A0A8D0RRW8 (Annexin) in Sus scrofa

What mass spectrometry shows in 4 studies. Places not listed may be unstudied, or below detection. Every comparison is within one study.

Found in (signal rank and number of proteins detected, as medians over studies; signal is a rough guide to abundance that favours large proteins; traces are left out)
small intestine submucosa	#86 of 1300 (1 study)
vocal fold	#99 of 1600 (1 study)
heart	#270 of 1400 (1 study)
feces (microbial community with Sus scrofa domesticus)	#96 of 160 (1 study)

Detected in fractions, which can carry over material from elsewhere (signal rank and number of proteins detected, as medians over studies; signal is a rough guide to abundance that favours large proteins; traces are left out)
oviductal fluid, extracellular vesicles	#12 of 180 (1 study)